== Disulfide bond formation protein B (dsbB), Escherichia coli ==

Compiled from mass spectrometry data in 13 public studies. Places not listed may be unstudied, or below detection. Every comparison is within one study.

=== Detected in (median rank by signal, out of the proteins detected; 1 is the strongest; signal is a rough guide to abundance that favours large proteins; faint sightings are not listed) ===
- biofilm	no. 970 of 2400 (1 study)
- cultured cells	no. 1000 of 2200 (9 studies, middle half 980 to 1600)
- cultured cells (Escherichia coli with Escherichia virus T7)	no. 1700 of 2700 (1 study)

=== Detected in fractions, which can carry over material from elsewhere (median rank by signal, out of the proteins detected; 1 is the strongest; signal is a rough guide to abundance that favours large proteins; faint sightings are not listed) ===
- cultured cells, membrane vesicles, gradient fraction 4	no. 430 of 2000 (1 study)
- cultured cells, membrane vesicles, gradient fraction 5	no. 450 of 2000 (1 study)
- cultured cells, membrane vesicles, gradient fraction 6	no. 470 of 2000 (1 study)

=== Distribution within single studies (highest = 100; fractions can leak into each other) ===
- fractions of cultured cells: membrane vesicles, gradient fraction 4 100, membrane vesicles, gradient fraction 5 85, membrane vesicles, gradient fraction 6 76, membrane vesicles, gradient fraction 3 69, down to membrane vesicles 24

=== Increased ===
- glucose plus casamino acids vs glucose only, strain LY177, in Escherichia coli cells grown in M9 minimal medium: 1.5-fold (n=3)

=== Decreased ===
- tolC ybjP double deletion vs wild type, stationary phase, in Escherichia coli BW25113 cells grown in Mueller Hinton broth, stationary phase: 2.3-fold (n=3)